**Chlorocebus sabaeus EPHA2 – EPH receptor A2**

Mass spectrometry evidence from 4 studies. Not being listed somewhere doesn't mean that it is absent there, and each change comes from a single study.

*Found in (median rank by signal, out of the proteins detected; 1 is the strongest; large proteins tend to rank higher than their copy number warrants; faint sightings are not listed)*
- COS-7 cells [rank 990 of 7900 (1 study)]
- Vero E6 cells [rank 1100 of 5100 (2 studies, 450 to 1800)]
- Vero E6 cells (Chlorocebus sabaeus with Severe acute respiratory syndrome coronavirus 2) [rank 1400 of 4400 (3 studies, 850 to 2800)]